**ALAS1 5-aminolevulinate synthase, non-specific, mitochondrial, Homo sapiens**

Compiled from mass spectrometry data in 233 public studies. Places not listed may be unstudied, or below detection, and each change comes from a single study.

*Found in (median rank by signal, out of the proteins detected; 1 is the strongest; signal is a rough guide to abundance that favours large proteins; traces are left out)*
* myocardium	#990 of 6000 (1 study)
* OECM-1 cells	#1400 of 6700 (1 study)
* K029A cells	#1700 of 6600 (1 study)
* Merkel cell carcinoma xenograft tumor (Homo sapiens with Mus musculus)	#2300 of 11000 (1 study)
* BT-20 cells	#2200 of 8100 (1 study)
* SU.86.86 cells	#2200 of 7900 (1 study)
* RC-K8 cells	#2200 of 7800 (1 study)
* induced hepatocytes	#1900 of 5900 (1 study)
* OV231 cells	#2200 of 7200 (1 study)
* UM-UC-3 cells	#2100 of 5200 (1 study)
* RCC4 cells	#2300 of 6300 (1 study)
* liver spheroids	#2300 of 5900 (1 study)
* intestinal organoid monolayers (Homo sapiens with microbial community)	#2400 of 6300 (1 study)
* OV81.2 cells	#2600 of 7200 (1 study)
* hepatocytes	#2300 of 5200 (2 studies, 2200 to 2300)
* HT-29 cells	#2700 of 7100 (2 studies, 2500 to 3000)
* HFFF-TERT fibroblasts (Homo sapiens with Human betaherpesvirus 5)	#2800 of 7800 (1 study)
* Huh7 cells (Homo sapiens with MERS coronavirus)	#2900 of 6900 (1 study)
* MEL202 R625G-DEG cells	#3100 of 7900 (1 study)
* SW480 cells	#2900 of 6800 (2 studies, 2500 to 3300)
* mature monocyte-derived dendritic cells	#2200 of 3800 (1 study)
* RKO cells	#3000 of 7000 (5 studies, 1500 to 4400)
* BT-549 cells	#3000 of 7200 (2 studies, 1700 to 4400)
* intrahepatic cholangiocarcinoma cell lines	#1900 of 2700 (1 study)
* bladder cancer cell lines	#2500 of 4900 (1 study)
* A549 cells (Homo sapiens with Influenza A virus)	#3500 of 8800 (2 studies, 2400 to 4700)
* iPSC-derived myoblasts	#2900 of 5700 (1 study)
* fibroblasts (Homo sapiens with human cytomegalovirus)	#3100 of 6600 (1 study)
* glioma stem cells	#3200 of 7000 (1 study)
* HEK293 Flp-In cells	#3500 of 8400 (1 study)
* monocyte-derived mature dendritic cells	#2400 of 3900 (1 study)
* SKM-1 cells	#3000 of 6000 (1 study)
* A549 cells (Homo sapiens with Simian adenovirus Y25 with Severe acute respiratory syndrome coronavirus 2)	#3100 of 6400 (1 study)
* N/TERT-1 keratinocytes	#3300 of 6900 (1 study)
* tumor pericytes	#3000 of 5600 (1 study)
* monocyte-derived macrophages	#3100 of 5700 (6 studies, 1500 to 4600)
* LS1034 cells	#3600 of 7900 (1 study)
* mature monocyte-derived dendritic cells (Homo sapiens with human herpesvirus 1)	#2500 of 3800 (1 study)
* SK-MEL-28 cells	#4200 of 11000 (1 study)
* mature monocyte-derived dendritic cells (Homo sapiens with human herpesvirus 2)	#2500 of 3800 (1 study)
* Huh7 cells (Homo sapiens with SARS coronavirus)	#3300 of 6500 (1 study)
* umbilical vein endothelial cells	#3300 of 6500 (1 study)
* embryoid bodies	#4000 of 9500 (1 study)
* NB4 cells	#2900 of 4900 (2 studies, 2200 to 3600)
* PANC-1 cells	#3700 of 7800 (3 studies, 3100 to 4500)
* cultured adipocytes	#3200 of 6000 (1 study)
* primary hepatocytes	#3100 of 5400 (2 studies, 3000 to 3200)
* THP-1 macrophages (Homo sapiens with Vaccinia virus)	#3600 of 7200 (1 study)
* D283 Med cells	#4200 of 9600 (1 study)
* 1321N1 cells	#4500 of 11000 (1 study)
* A549-ACE2 cells	#3400 of 6300 (1 study)
* U2OS cells	#3900 of 8000 (1 study)
* HAP1 cells	#3700 of 7400 (6 studies, 3100 to 5900)
* monocyte-derived mature dendritic cells (Homo sapiens with Human alphaherpesvirus 2)	#2700 of 3900 (1 study)
* MIA PaCa-2 cells	#3700 of 7300 (2 studies, 3100 to 4400)
* HUVEC-CS cells	#3300 of 5900 (1 study)
* HCT116 cells	#3700 of 7100 (12 studies, middle half 3200 to 3900)
* A375 cells	#3800 of 7400 (2 studies, 3600 to 4000)
* metastatic pancreatic ductal adenocarcinoma tumor	#3700 of 7000 (1 study)
* HT-1080 cells	#4200 of 8900 (1 study)
* Calu-3 cells	#3800 of 7400 (1 study)
* prostate cancer cells	#3700 of 7100 (3 studies, 810 to 5800)
* SK-BR-3 cells	#3300 of 5600 (1 study)
* 143B cells	#3000 of 4500 (1 study)
* HFFF-TERT fibroblasts (Homo sapiens with human cytomegalovirus)	#3400 of 5800 (1 study)
* retinal pigment epithelium	#3800 of 7100 (1 study)
* liver	#3300 of 5400 (6 studies, 2500 to 4700)
* NCI-H929 cells	#4200 of 8500 (1 study)
* MDA-MB-231-LM2 cells	#3400 of 5600 (1 study)
* PL-21 cells	#3500 of 5700 (1 study)
* iPSC-derived cardiac cells	#3800 of 6800 (1 study)
* germinal vesicle oocytes	#3600 of 6000 (1 study)
* HEK293T cells	#3800 of 6800 (10 studies, middle half 3300 to 4700)
* SW1990 cells	#3900 of 7000 (1 study)
* U937 cells	#3400 of 5400 (2 studies, 3300 to 3500)
* glioblastoma cells	#4000 of 7200 (1 study)
* SUM159PT cells	#3800 of 6400 (2 studies)
* MDA-MB-231 cells	#3500 of 5700 (5 studies, 1600 to 5600)
* keratinocytes	#3300 of 4900 (1 study)
* A549-ACE2 cells (Homo sapiens with Severe acute respiratory syndrome coronavirus 2)	#3800 of 6300 (1 study)
* Calu-3 cells (Homo sapiens with Severe acute respiratory syndrome coronavirus 2)	#4100 of 7400 (2 studies, 3400 to 4700)
* MDA-MB-468 cells	#3900 of 6700 (3 studies, 2400 to 5200)
* renal proximal tubular epithelial cells	#4100 of 7500 (1 study)
* Huh7 cells	#4200 of 7600 (7 studies, 2600 to 6500)
* renal proximal tubular epithelial cells (Homo sapiens with BK polyomavirus)	#4200 of 7500 (1 study)
* urothelial cells (Homo sapiens with BK polyomavirus)	#4200 of 7500 (1 study)
* HEK293 cells	#4500 of 8400 (6 studies, 2200 to 5300)
* left ventricle	#4000 of 6700 (2 studies, 3800 to 4200)
* PEO1 cells	#3900 of 6300 (1 study)
* urothelial cells	#4300 of 7500 (1 study)
* MCF10A cells	#3700 of 5600 (1 study)
* PLB-985 cells	#3800 of 5900 (1 study)
* A549 cells	#4300 of 7200 (9 studies, middle half 3300 to 4700)
* OCI-Ly1 cells	#4500 of 7900 (1 study)
* BT-474 cells	#3800 of 5600 (1 study)
* Mast97 cells	#4800 of 8700 (1 study)
* Flp-In T-REx 293 cells	#4700 of 8300 (1 study)
* mesenchymal stem cells	#4100 of 6300 (1 study)
* Jurkat cells	#4600 of 7700 (1 study)
* LS180 cells	#5400 of 11000 (1 study)
* Flp-In 293 cells	#4500 of 7700 (1 study)
* QBI-293 cells	#4300 of 7000 (1 study)
* HepG2 cells	#4700 of 8200 (7 studies, 3700 to 6200)
* adrenal gland	#4100 of 6300 (1 study)
* blood outgrowth endothelial cells	#4800 of 8300 (1 study)
* SIG-M5 cells	#4000 of 5800 (1 study)
* SNU-C5 cells (Homo sapiens with Escherichia coli)	#5000 of 9100 (1 study)
* PSN1 cells	#5000 of 8900 (1 study)
* KBM-7 cells	#4600 of 7500 (1 study)
* NCI-H2030 cells	#4300 of 6500 (2 studies, 3100 to 5500)
* SNU-C5 cells	#4800 of 8000 (1 study)
* AsPC-1 cells	#4400 of 6700 (1 study)
* cancer cell lines	#4400 of 6600 (1 study)
* JJN-3 cells	#5000 of 8400 (1 study)
* cholangiocytes	#4700 of 7500 (1 study)
* GP2d cells	#4300 of 6200 (1 study)
* A673 cells	#4300 of 6300 (1 study)
* 2-cell embryo	#4200 of 6100 (1 study)
* OCI-AML2 cells	#4200 of 6100 (1 study)
* HFFF2 cells (Homo sapiens with Human betaherpesvirus 5)	#4500 of 6800 (1 study)
* KM12 cells	#4500 of 6700 (1 study)
* 22Rv1 cells	#4700 of 7300 (1 study)
* foreskin fibroblasts	#5200 of 9000 (1 study)
* valve interstitial cells	#4800 of 7600 (1 study)
* trophectoderm-like cells	#5200 of 8600 (1 study)
* induced pluripotent stem cells	#5000 of 7700 (5 studies, 1100 to 5300)
* Huh7 cells (Homo sapiens with Severe acute respiratory syndrome coronavirus 2)	#5000 of 7600 (1 study)
* SH-SY5Y cells	#5400 of 8900 (2 studies, 4300 to 6500)
* fibroblasts	#5000 of 7600 (1 study)
* MAST109 cells	#5400 of 8700 (1 study)
* OVCAR-3 cells	#4900 of 7300 (1 study)
* gastric cancer cell lines	#5000 of 7500 (1 study)
* MCF7 cells	#5400 of 8600 (1 study)
* brain endothelial cells	#5400 of 8500 (1 study)
* lymphoma cell lines	#5600 of 9100 (1 study)
* embryonic stem cells	#5700 of 9300 (2 studies, 4800 to 6600)
* CD4+ T cells	#5200 of 7700 (1 study)
* SW620 cells	#5000 of 7200 (1 study)
* colon organoids	#5100 of 7500 (1 study)
* K562 cells	#5400 of 8200 (3 studies, 3500 to 5600)
* iPSC-derived cardiomyocytes	#6300 of 11000 (1 study)
* 293T cells (Homo sapiens with Severe acute respiratory syndrome coronavirus 2)	#5300 of 7600 (1 study)
* kidney endothelial cells	#5600 of 8500 (1 study)
* cultured cancer cells	#5700 of 8300 (1 study)
* lung endothelial cells	#5800 of 8500 (1 study)
* MM.1S cells	#5800 of 8300 (1 study)
* KCNR cells	#6100 of 8700 (1 study)

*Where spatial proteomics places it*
* mitochondrion	NCI-H1975 cells, NCI-H2009 cells, Flp-In 293 cells, MRC-5 cells, liver, HEK293 cells, THP-1 cells, A549 cells
* mitochondrial matrix	HEK293 cells, HCC827 cells, NCI-H322 cells

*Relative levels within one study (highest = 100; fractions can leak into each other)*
* biliary tract cancer cell lines 100, esophagus cancer cell lines 95, pleura cancer cell lines 88, autonomic ganglia cancer cell lines 83, down to large intestine cancer cell lines 36
* BT-549 cells 100, HCC1937 cells 70, LCC2 cells 48, HCC1569 cells 48, down to HCC70 cells 36
* HCC1419 cells 100, BT-20 cells 88, HCC38 cells 62, SUM149PT cells 60, down to MCF7 cells 40
* HCC2157 cells 100, MDA-MB-468 cells 63, BT-549 cells 58, HCC1937 cells 56, down to MDA-MB-453 cells 32
* hepatocytes 100, liver sinusoidal endothelial cells 8, hepatic stellate cells 3
* RKO cells 100, induced pluripotent stem cells 48, HT-29 cells 46
* SKM-1 cells 100, PL-21 cells 67, U-937 cells 66, NB4 cells 61, down to RS4;11 cells 14
* 697 cells 100, TANOUE cells 94, Jurkat cells 91, CCRF-CEM cells 77, down to MHH-CALL-4 cells 29
* SU.86.86 cells 100, KYSE-270 cells 3, TT cells 1
* PANC-1 cells 100, SW1990 cells 66, AsPC-1 cells 46, HPAC cells 38, down to MIA PaCa-2 cells 9

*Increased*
* PeS-9 (4 µM, 48 h) vs DMSO vehicle [human 22Rv1 prostate cancer cells]: quantified only in PeS-9 48 h (n=3)
* dBET6-resistant vs parental [human A1847 ovarian cancer cells]: 2.3-fold (n=4)
* thalidomide-degrader-resistant vs parental [human A1847 ovarian cancer cells]: 2.3-fold (n=4)
* EBV infection (2 days) vs uninfected [primary B cells isolated from human peripheral blood and cultured]: 2.1-fold (n=3)
* EBV infection (4 days) vs uninfected [primary B cells isolated from human peripheral blood and cultured]: 1.6-fold (n=3)
* EBV infection (14 days) vs uninfected [primary B cells isolated from human peripheral blood and cultured]: 1.6-fold (n=3)
* EBV infection (28 days) vs uninfected [primary B cells isolated from human peripheral blood and cultured]: 2-fold (n=3)
* TNFa-mix vs untreated [human Caco-2 cells]: quantified only in TNFa-mix (n=6)
* PCM554 vs control [human colon cancer epithelial cells in culture]: 1.6-fold (n=3)
* differentiated cells vs stem cells [differentiated epithelial cells of human colon organoids grown in vitro vs stem cells of human colon organoids grown in vitro]: 3.4-fold (n=3)
* covalent PIN1 inhibitor CL41 vs DMSO [cultured human cells]: 2.8-fold (n=2)
* covalent PIN1 inhibitor CL71 vs DMSO [cultured human cells]: 3.5-fold (n=2)
* covalent PIN1 inhibitor CL74 vs DMSO [cultured human cells]: 2.3-fold (n=2)
* STM METTL3 inhibitor vs DMSO [cultured human cells]: 2-fold (n=4)
* cysteine vs untreated [human cultured cells]: 4.1-fold (n=3)
* auranofin vs untreated control [human HCT116 colorectal carcinoma cells]: 2.6-fold (n=3)
* GTPBP8 knockout vs wild type [mitochondria isolated from human HEK293 cells]: 9.5-fold (n=3)
* ATP5F1B knockout vs wild type [human HEK293 cells]: 1.6-fold (n=3)
* hypoxia (1% O2, 1 week) vs normoxia (21% O2) [human HEK293 wild-type cells]: 1.7-fold (n=3)
* NDUFA8 knockout vs wild type [human HEK293T cells]: 2.1-fold (n=3)
* NDUFAF1 knockout vs wild type [human HEK293T cells]: 2.7-fold (n=3)
* NDUFAF4 knockout vs wild type [human HEK293T cells]: 1.6-fold (n=3)
* NDUFB3 knockout vs wild type [human HEK293T cells]: 1.8-fold (n=3); this study has 2 more such comparisons
* 10-fold excess cysteine vs complete medium (24 h) [human HEK293T cells]: 5.3-fold (n=4)
* acetaminophen plus interleukin-6 vs interleukin-6 alone [human HepG2 hepatoma cells]: 1.6-fold (n=3)
* acetaminophen vs DMSO vehicle [human HepG2 hepatoma cells]: 1.6-fold (n=3)
* elesclomol with CuCl2 vs vehicle (DMSO) [human HT-1080 fibrosarcoma cells]: 2.8-fold (n=3)
* PSTK knockout vs wild type [human HT-1080 cells]: 4.9-fold (n=5)
* 10 µM DUBTAC A1 (48 h) vs DMSO [human Huh7 cells]: 1.7-fold (n=3)
* serum starvation (0.01% FBS, 1 day) vs complete medium [proliferative early-passage human IMR90 lung fibroblasts]: 1.8-fold (n=3)
* hydrogen peroxide (2 h, lysed 24 h later) vs untreated [proliferative early-passage human IMR90 lung fibroblasts]: 4.3-fold (n=3)
* 8 uM Bortezomib (4 h) vs untreated, proliferative cells [human IMR90 lung fibroblasts]: 2-fold (n=4)
* 8 uM Bortezomib (4 h) vs untreated, senescent cells [human IMR90 lung fibroblasts]: 2.5-fold (n=4)
* induced hepatocytes vs iPSCs, both control [induced hepatocytes differentiated from human iPSCs in culture vs human induced pluripotent stem cells]: 2.5-fold (n=5)
* iPSC 201B7 vs parental dermal fibroblasts [human induced pluripotent stem cells 201B7 vs human dermal fibroblasts HDF1388 in culture]: 4.3-fold (n=3)
* day 11 of differentiation vs day 0 iPSCs [human Ff-I01 iPSCs differentiated into hepatocyte-like cells in 2D culture]: 1.8-fold (n=3)
* day 13 of differentiation vs day 0 iPSCs [human Ff-I01 iPSCs differentiated into hepatocyte-like cells in 2D culture]: 5.2-fold (n=3)
* day 17 of differentiation vs day 0 iPSCs [human Ff-I01 iPSCs differentiated into hepatocyte-like cells in 2D culture]: 4.3-fold (n=2)
* day 21 of differentiation vs day 0 iPSCs [human Ff-I01 iPSCs differentiated into hepatocyte-like cells in 2D culture]: 4.8-fold (n=3)
* activation for 6 h vs unstimulated [human Jurkat T cells]: 1.8-fold (n=3)
* activation for 18 h vs unstimulated [human Jurkat T cells]: 1.7-fold (n=3)
* CDS2 knockout vs control sgRNA [human K562 leukemia cells]: 1.8-fold (n=4)
* imatinib-resistant ImR vs parental K562, both drug-free [human K562 chronic myeloid leukemia cells and their imatinib-resistant derivative ImR]: 1.9-fold (n=4)
* TGF-β1 vs untreated [human LX-2 hepatic stellate cell line lysates]: 1.8-fold (n=6)
* stimulation (anti-CD3/CD28, IL-12, IL-18, 18 h) vs IL-2 only [IL-2 expanded human MAIT cells isolated from blood and cultured]: 2.9-fold (n=4)
* long-term estrogen-deprived (LTED) vs parental, both serum-starved and unstimulated [human MCF7 breast cancer cells]: 2.2-fold (n=3)
* tamoxifen-resistant (TAMR) vs parental, both serum-starved and unstimulated [human MCF7 breast cancer cells]: 1.7-fold (n=3)
* long-term estrogen-deprived (LTED) cells in their own estrogen-free medium vs parental cells in normal medium [human MCF7 breast cancer cells]: 2.2-fold (n=3)
* tamoxifen-resistant (TAMR) cells with 4-hydroxytamoxifen vs parental cells in normal medium [human MCF7 breast cancer cells]: 1.8-fold (n=3)
* CPYPP (10 µM, 24 h) vs untreated [human MDA-MB-435 cells]: quantified only in CPYPP (n=2)
* M1 polarization (LPS + IFN-gamma) vs M2 polarization (IL-4 + IL-13) [in vitro polarized macrophages derived from blood monocytes of healthy donors]: 8.7-fold (n=3)
* metformin vs no metformin, both with IFN-gamma [human monocyte-derived macrophages]: 4.6-fold (n=8)
* late-stage vs early-stage model [bioprinted 3D vascularized placenta barrier tissue models made from primary human trophoblasts and stroma cells]: 6.4-fold (n=3)
* rosiglitazone vs DMSO (4 days) [in vitro differentiated human SGBS adipocytes]: 1.9-fold (n=4)
* 10 µM TBBPS vs DMSO (4 days) [in vitro differentiated human SGBS adipocytes]: 1.6-fold (n=4)
* rosiglitazone vs DMSO (8 days) [in vitro differentiated human SGBS adipocytes]: 2-fold (n=3)
* 10 µM TBBPS vs DMSO (8 days) [in vitro differentiated human SGBS adipocytes]: 1.7-fold (n=4)
* 10 µM TCBPS vs DMSO (8 days) [in vitro differentiated human SGBS adipocytes]: 1.8-fold (n=4)
* prostratin vs untreated [human U1 promonocytic cells latently infected with HIV-1]: 1.4-fold (n=3)
* EL133 vs DMSO [human U2OS cells]: 3.2-fold (n=4)
* Bardoxolone vs DMSO [human U2OS cells]: 1.7-fold (n=4)
* EL133 vs Bardoxolone [human U2OS cells]: 1.8-fold (n=4)
* TBXT-inhibiting DARPin D4 vs control DARPin E3_5, both with IGFBP3 knockout [human UM-Chor1 chordoma cells expressing Cas9]: 3.2-fold (n=3)

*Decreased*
* CR-1-31-B (10 nM, 36 h) vs DMSO [human A375 melanoma cells]: 2.6-fold (n=4)
* CR-1-31-B (10 nM, 36 h) vs DMSO [BRAF-inhibitor-resistant human A375R melanoma cells selected with PLX4032]: 2.3-fold (n=4)
* BRAF-inhibitor-resistant A375R vs parental A375, both DMSO-treated [BRAF-inhibitor-resistant human A375R melanoma cells selected with PLX4032 vs human A375 melanoma cells]: 1.5-fold (n=4)
* gefitinib (48 h) vs untreated, both with control siRNA [human A431 epidermoid carcinoma cells]: 1.4-fold (n=3)
* 3D culture vs 2D adherent culture, control shGFP cells [human A673 Ewing sarcoma cells]: 1.3-fold (n=3)
* SARS-CoV-2 infection vs mock, both vehicle-treated [primary normal human bronchial epithelial cells (NHBE) grown in culture]: 1.6-fold (n=6)
* SARS-CoV-2 infection (24 h) vs mock [human Calu-3 cells]: 1.9-fold (n=3)
* Torin vs DMSO [cultured human cells (FamC set)]: 1.7-fold (n=4)
* Torin vs DMSO [cultured human cells (FamB set)]: 1.8-fold (n=4)
* embryoid bodies vs iPSCs [embryoid bodies differentiated from human hi12 iPSCs vs human hi12 induced pluripotent stem cells]: 3.1-fold (n=3)
* embryoid body differentiation vs undifferentiated stem cells [embryoid bodies differentiated from human H9 embryonic stem cells vs human H9 embryonic stem cells]: 1.5-fold (n=3)
* AOX expression in COX6B1 knockout vs COX6B1 knockout [human HEK293 cells]: 2.7-fold (n=3)
* doxycycline-induced SPG7 E409Q vs uninduced (DMSO) [human HEK cells with inducible His-tagged SPG7]: 1.6-fold (n=5)
* chronic heat stress 39 °C for 4 days vs 37 °C, Hsp90α knockout [human HEK293T cells]: 2.3-fold (n=3)
* chronic heat stress 39 °C for 4 days vs 37 °C, Hsp90β knockout [human HEK293T cells]: 1.8-fold (n=3)
* PNPLA3-I148M vs wild-type PNPLA3, both treated with oleic acid for 16 h [human Hep3B hepatoma cells with endogenous PNPLA3 (HiBiT-tagged)]: 1.4-fold (n=8)
* diclofenac plus interleukin-6 vs interleukin-6 alone [human HepG2 hepatoma cells]: 1.6-fold (n=3)
* DMAG-17 (3 days) vs untreated [proliferative early-passage human IMR90 lung fibroblasts]: 1.5-fold (n=3)
* day 2 vs day 0 of neuronal differentiation [H9 human embryonic stem cells differentiating into induced neurons by NGN2 induction]: 1.6-fold (n=2)
* day 4 vs day 0 of neuronal differentiation [H9 human embryonic stem cells differentiating into induced neurons by NGN2 induction]: 2.5-fold (n=2)
* day 6 vs day 0 of neuronal differentiation [H9 human embryonic stem cells differentiating into induced neurons by NGN2 induction]: 3-fold (n=2)
* day 8 vs day 0 of neuronal differentiation [H9 human embryonic stem cells differentiating into induced neurons by NGN2 induction]: 2.6-fold (n=2); this study has 2 more such comparisons
* day 7 of neuronal induction vs undifferentiated iPSCs [human iPSC-derived cells carrying doxycycline-inducible NGN2, cultured feeder-free]: 3.7-fold (n=3)
* day 14 of neuronal induction vs undifferentiated iPSCs [human iPSC-derived cells carrying doxycycline-inducible NGN2, cultured feeder-free]: 2.2-fold (n=3)
* day 3 of neuronal differentiation vs undifferentiated iPSCs [human KOLF2.1J iPSCs differentiated into neurons in culture]: 3.2-fold (n=5)
* day 7 of neuronal differentiation vs undifferentiated iPSCs [human KOLF2.1J iPSCs differentiated into neurons in culture]: 9.9-fold (n=5)
* day 14 of neuronal differentiation vs undifferentiated iPSCs [human KOLF2.1J iPSCs differentiated into neurons in culture]: quantified only in day 0 (n=5)
* day 3 vs day 0 of doxycycline-induced NGN3 differentiation [human NGN3-inducible iPSC-derived neurons (NGN3m line) differentiated in culture]: 1.9-fold (n=3)
* day 4 of differentiation vs day 0 iPSCs [human Ff-I01 iPSCs differentiated into hepatocyte-like cells in 2D culture]: 1.7-fold (n=2)
* chronic BRAF-inhibitor resistant vs parental, both DMSO-treated [human K029A melanoma cells]: 1.7-fold (n=3)
* 100 nM CG-428 (2 h) vs DMSO [human KM-12 colorectal cancer cells]: 1.7-fold (n=3)
* compound T (48 h) vs DMSO [human LNCaP cells]: 1.7-fold (n=3)
* M2a (M-CSF, then IL-4 and IL-13) vs M1 (GM-CSF, then LPS and IFN-γ) [primary human monocyte-derived macrophages differentiated in vitro from blood CD14+ monocytes]: quantified only in M1 (n=4)
* M2c (M-CSF, then IL-10) vs M1 (GM-CSF, then LPS and IFN-γ) [primary human monocyte-derived macrophages differentiated in vitro from blood CD14+ monocytes]: quantified only in M1 (n=4)
* IFN-γ (24 h) vs no IFN-γ, both with negative control siRNA [human NCI-H1944 lung adenocarcinoma cells]: 1.4-fold (n=3)
* IFN-γ (48 h) vs no IFN-γ, both with negative control siRNA [human NCI-H1944 lung adenocarcinoma cells]: 1.9-fold (n=3)
* IFN-γ (24 h) vs no IFN-γ, both with PTP4A1 siRNA [human NCI-H1944 lung adenocarcinoma cells]: 1.4-fold (n=3)
* IFN-γ (48 h) vs no IFN-γ, both with PTP4A1 siRNA [human NCI-H1944 lung adenocarcinoma cells]: 1.7-fold (n=3)
* RMC-7977 (168 h) vs DMSO [human PANC-1 pancreatic cancer cells]: 3.1-fold (n=3)
* 5 uM brequinar (24 h) vs DMSO [human PaTu-8902 pancreatic cancer cells]: 1.4-fold (n=3)
* 5 uM brequinar (7 days) vs DMSO [human PaTu-8902 pancreatic cancer cells]: 1.3-fold (n=3)
* compound T (48 h) vs DMSO [human PC3 cells]: 1.6-fold (n=3)
* diclofenac (6 h) vs untreated [primary human hepatocytes in culture]: 2.2-fold (n=3)
* interleukin-6 plus diclofenac vs interleukin-6 alone (6 h) [primary human hepatocytes in culture]: 2.6-fold (n=3)
* day 3 vs day 0 of neuronal induction, 2D culture [human ReNcell neural stem cells differentiated into neurons]: 4.8-fold (n=2)
* day 8 vs day 0 of neuronal induction, 2D culture [human ReNcell neural stem cells differentiated into neurons]: 4.6-fold (n=2)
* day 18 vs day 0 of neuronal induction, 2D culture [human ReNcell neural stem cells differentiated into neurons]: 2.7-fold (n=2)
* day 3 vs day 0 of neuronal induction, 3D culture [human ReNcell neural stem cells differentiated into neurons]: 1.7-fold (n=2)
* 10 µM TBBPA vs DMSO (8 days) [in vitro differentiated human SGBS adipocytes]: 2-fold (n=4)
* 10 µM TCBPA vs DMSO (8 days) [in vitro differentiated human SGBS adipocytes]: 1.5-fold (n=4)
* MVA infection (4 h) vs mock-infected (4 h) [PMA-differentiated human THP-1 macrophages]: 1.9-fold (n=2)
* MVA infection (12 h) vs mock-infected (12 h) [PMA-differentiated human THP-1 macrophages]: 2.2-fold (n=2)
* MVA infection with cytosine arabinoside (12 h) vs mock-infected (12 h) [PMA-differentiated human THP-1 macrophages]: 2.3-fold (n=2)
* DON vs untreated [human U937 promonocytic cells]: 1.5-fold (n=3)

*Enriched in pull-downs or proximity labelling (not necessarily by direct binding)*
* TOM20-miniTurbo BioID vs CPT1A-miniTurbo BioID control [streptavidin pull-downs of biotinylated proteins from human HCT116 cells expressing endogenous miniTurbo fusions]: 10-fold (n=2)
* GTPBP8 S124A-BirA* vs mitochondrial targeting sequence-BirA* control [streptavidin pull-downs of biotinylated proteins from mitochondria of human HEK293 Flp-In T-REx cells expressing BirA* fusions]: 3.7-fold (n=3)
* MTS-APEX2 labelling pull-down vs negative control [streptavidin pull-downs of biotin-labelled proteins from human HEK293 cells expressing mitochondrial matrix-targeted APEX2]: quantified only in MTS-APEX2 (n=3)
* anti-SSBP1 antibody vs control IgG [antibody-guided proximity-labeling pull-downs from human HEK293T cells]: quantified only in SSBP1 antibody (n=3)
* BirA-KINDLIN3 vs wild type, both with biotin [streptavidin pull-downs from human NB4 promyelocytic leukemia cells differentiated with ATRA for 7 days]: 6.2-fold (n=3)
* BirA-KINDLIN3 vs wild type, both without added biotin [streptavidin pull-downs from human NB4 promyelocytic leukemia cells differentiated with ATRA for 7 days]: 3.7-fold (n=3)
* 673A-MA probe pull-down vs DMSO no-probe control [streptavidin pull-downs from human cells with doxycycline-induced NRAS Q61R expression after 14 days of senescence induction]: 5.7-fold (n=4)

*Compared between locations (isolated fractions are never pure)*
* membrane/organelle fraction vs cytosol, resting cells [Homo sapiens CD4+ T cells]: 3.1-fold higher (n=3)
* microsomes vs cell lysate [human HEK293T cells expressing cleavable epitope-tagged REEP5]: 2.8-fold lower (n=3)
* hepatic stellate cells vs hepatocytes [Homo sapiens]: 23-fold lower (n=3)
* liver sinusoidal endothelial cells vs hepatocytes [Homo sapiens]: 9.2-fold lower (n=3)
* RKO cells vs iPSCs [Homo sapiens]: 2.1-fold higher (n=3)

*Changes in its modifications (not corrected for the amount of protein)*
* K220 GlyGly(K) remnant of ubiquitin and ISG15 conjugation (P13196): ISG15 knockdown vs control [lipid droplets isolated from oleic acid-treated, Mycobacterium tuberculosis-infected human THP-1 macrophages]: 2.4-fold lower (n=3)